== Drosophila melanogaster spen Protein split ends ==

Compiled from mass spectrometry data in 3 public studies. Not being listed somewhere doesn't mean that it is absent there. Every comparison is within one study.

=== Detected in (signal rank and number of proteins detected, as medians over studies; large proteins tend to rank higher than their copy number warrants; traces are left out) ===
- prepupa | no. 2400 of 6900 (1 study)
- larva | no. 2300 of 5000 (1 study)

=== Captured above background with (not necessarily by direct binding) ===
- UV crosslinked vs non-crosslinked [oligo-dT polyA+ RNA pull-downs from Drosophila S2 cells]: 5.6× (n=3)
- anti-dCoREST pull-down vs IgG control [anti-dCoREST pull-downs from nuclear extracts of Drosophila melanogaster S2 cells]: 190× (n=4)